== Cricetulus griseus I79_018332 (General transcription factor 3C polypeptide 1) [G3I4F4] ==

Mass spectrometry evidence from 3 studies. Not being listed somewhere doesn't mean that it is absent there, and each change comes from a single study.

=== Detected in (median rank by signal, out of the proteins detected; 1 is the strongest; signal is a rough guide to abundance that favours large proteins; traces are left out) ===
* CHO-K1GS cells  rank 1000 of 4700 (1 study)
* CHO-K1 cells  rank 2100 of 4400 (3 studies, 1500 to 3100)

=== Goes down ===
* non-antibody-producing CHO-K1GS cells grown in shake-flask culture | stationary phase (168 h) vs exponential growth phase (96 h) | 2.5x (n=4)